Title: Gk5 (Glycerol kinase 5) in Mus musculus

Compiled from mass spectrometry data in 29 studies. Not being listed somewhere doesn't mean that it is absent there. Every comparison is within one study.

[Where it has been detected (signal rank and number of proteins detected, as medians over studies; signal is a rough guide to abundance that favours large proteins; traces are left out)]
blastocyst; no. 1100 of 5100 (2 studies, 740 to 1500)
paw skin; no. 2300 of 6900 (2 studies, 2300 to 2400)
MII oocytes; no. 3300 of 5200 (2 studies, 3200 to 3400)
embryonic stem cells; no. 3200 of 5000 (3 studies, 2800 to 3700)
brown adipose tissue; no. 4200 of 7000 (2 studies, 3300 to 5200)
stomach; no. 4900 of 7700 (2 studies, 4200 to 5700)
kidney; no. 5700 of 9000 (2 studies, 5100 to 6300)
colon epithelial cells; no. 5300 of 7700 (1 study)
thymus; no. 5600 of 8000 (1 study)
testis; no. 6200 of 9600 (2 studies, 5600 to 6900)
subcutaneous adipose tissue; no. 6000 of 8700 (1 study)

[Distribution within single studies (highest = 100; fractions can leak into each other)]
blastocyst 100, morula 84, 8-cell embryo 46, MII oocytes 32
paw skin 100

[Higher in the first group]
mouse oocytes and preimplantation embryos; 8-cell embryo vs 4-cell embryo: quantified only in 8-cell (n=3)
blastocysts from C57BL/6J female x PWK/PhJ male mice, cultured in vitro from 8-cell embryos vs full-grown oocytes of C57BL/6J female mice; blastocyst vs full-grown oocyte: quantified only in Blastocyst (n=2)
mouse embryonic stem cells (E14TG2a) differentiated towards epiblast-like cells; 24 h of epiblast-like cell induction vs untreated: 3.1x (n=4)
mouse embryonic stem cells (E14TG2a) differentiated towards epiblast-like cells; 48 h of epiblast-like cell induction vs untreated: 2.2x (n=4)
kidney of C57BL/6J mice; 4 weeks vs 1 week of age: 1.6x (n=10)
mouse MIN6 pancreatic beta-cells; Tmed6 knockdown vs control: 1.8x (n=4)
oocyte-like cells (mini-oocytes) induced in culture from mouse embryonic stem cells vs fully grown oocytes collected from ovaries of mice; 8F mini-oocytes (day 21) vs in vivo fully grown oocytes: 3x (n=3)
mouse oocytes and preimplantation embryos; morula vs 8-cell embryo: 1.8x (n=3)
quadriceps muscle of young mice; voluntary wheel running vs sedentary, female mice at ZT16: 2.2x (n=3)
murine T cells; hypoxia vs normoxia, wild type: 2x (n=4)

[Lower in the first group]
membrane fraction of bone marrow cells from INR leukemic mice co-cultured with bone marrow endothelial cells; Compound 27 Elovl1 inhibitor (7 days) vs vehicle: 1.6x (n=3)
mouse E14Tg2a embryonic stem cells; CHIR99021 only (PD0325901 withdrawn) for 3 days vs 2iL: quantified only in 2iL control (n=3)
mouse embryonic stem cell-derived gastruloids; 96 h vs 0 h: quantified only in 0 h (n=3)
mouse embryonic stem cell-derived gastruloids; 120 h vs 0 h: quantified only in 0 h (n=3)
oocyte-like cells (mini-oocytes) induced in culture from mouse embryonic stem cells vs fully grown oocytes collected from ovaries of mice; 4F mini-oocytes (day 21) vs in vivo fully grown oocytes: 2.1x (n=3)
back skin of adult mice; imiquimod with vehicle gel vs vehicle gel only: 3.3x (n=6)
sorted male germ cells from mouse testis; early pachytene vs zygotene spermatocytes: 1.8x (n=3)

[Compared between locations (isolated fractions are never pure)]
Mus musculus; cTECs vs mTECs: 1.8x higher (n=3)